Untargeted metabolite profile of human EDTA plasma from adult women

Venous blood from adult women was collected into EDTA tubes, and plasma was separated. A 10 µL aliquot of plasma was extracted with water and acetonitrile containing internal standards. The extract was analysed by reversed-phase liquid chromatography with high-resolution mass spectrometry in positive ion mode. The study set out to compare plasma, the usual clinical matrix, with dried whole blood collected on spots or microsamplers.

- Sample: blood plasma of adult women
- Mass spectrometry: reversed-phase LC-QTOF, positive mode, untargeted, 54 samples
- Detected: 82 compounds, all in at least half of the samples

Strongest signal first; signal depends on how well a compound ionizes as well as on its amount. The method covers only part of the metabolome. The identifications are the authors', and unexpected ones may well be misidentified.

1. LPC 16:0
2. PC 18:0_18:2
3. PC 18:2_18:2
4. SM 18:1;O2/16:0
5. Cholesterol
6. Carnitine
7. CAR 2:0
8. PC O-16:0/20:4
9. PE 18:2_18:2
10. PC O-16:0/20:5
11. Caffeine [found in 50 of 54]
12. PC O-16:0/22:6
13. CAR 8:0
14. CAR 16:0
15. Cortisol
16. CAR 12:0
17. Paraxanthine [found in 47 of 54]
18. PC 16:0_16:0
19. Glycochenodeoxycholic acid [found in 41 of 54]
20. Monobutyl phthalate [found in 50 of 54]
21. Thyroxine
22. Phenylacetylglutamine
23. Theobromine [found in 49 of 54]
24. Mono(3-hydroxybutyl) phthalate [found in 53 of 54]
25. Cer 18:1;O2/16:0
26. Glycocholic acid [found in 49 of 54]
27. PAF C-18 or LPC 20:0
28. Bisphenol F
29. FA 22:6
30. Cortisone
31. POVPC
32. CAR 5:0
33. 3-Methyl-2-oxindole [found in 53 of 54]
34. LPC 24:0
35. Indole-3-acetic acid
36. Glutamic acid or O-Acetylserine
37. Coenzyme Q10
38. Deoxycholic acid
39. Chenodeoxycholic acid [found in 51 of 54]
40. Trigonelline
41. Pyridoxal
42. Arachidonic acid [found in 53 of 54]
43. Indoleacetaldehyde
44. Oleic acid
45. CAR 18:0
46. Eicosapentaenoic acid [found in 53 of 54]
47. LPC 22:0
48. 3-Amino-4-hydroxybenzoic acid [found in 53 of 54]
49. Hippuric acid
50. CAR 14:0
51. PE 16:0_16:0
52. Adrenic acid
53. Linolenic acid
54. N-Acetyl-S-(3-hydroxypropyl-1-methyl)cysteine
55. 12,13-DiHOME
56. 3-Hydroxyanthranilic acid [found in 44 of 54]
57. Pyroglutamic acid [found in 37 of 54]
58. CAR 4:0
59. Methylthioadenosine [found in 52 of 54]
60. 9-HODE [found in 47 of 54]
61. LPC 26:0
62. CAR 3:0 [found in 46 of 54]
63. Docosapentaenoic acid [found in 37 of 54]
64. Uracil-5-carboxylic acid
65. Sphinganine [found in 52 of 54]
66. Hyodeoxycholic acid [found in 32 of 54]
67. 5'-Deoxyadenosine
68. Kynurenic acid [found in 52 of 54]
69. Androstenedione [found in 51 of 54]
70. Bilirubin
71. 25-Hydroxycholesterol [found in 30 of 54]
72. 7-OH-(Mono-methyl-octyl) phthalate
73. Cer 18:1;O2/18:1 [found in 42 of 54]
74. Riboflavin [found in 47 of 54]
75. Lauric acid
76. Heptanoic acid
77. 3,5-Diiodo-L-thyronine [found in 33 of 54]
78. Heptylparaben [found in 27 of 54]
79. Retinoic acid [found in 38 of 54]
80. Sarcosine
81. Quinic acid [found in 47 of 54]
82. Ophthalmic acid [found in 27 of 54]

Lysophosphatidylcholine 16:0, phosphatidylcholines, sphingomyelin and cholesterol dominate, followed by free carnitine and acetylcarnitine. Glycine-conjugated and secondary bile acids, cortisol and cortisone, thyroxine, and caffeine with paraxanthine are also present. Exposure markers such as phthalate monoesters and bisphenol F are annotated as well. Identifications come from untargeted matching and may not separate isomers, and signal intensities are not directly comparable between compounds.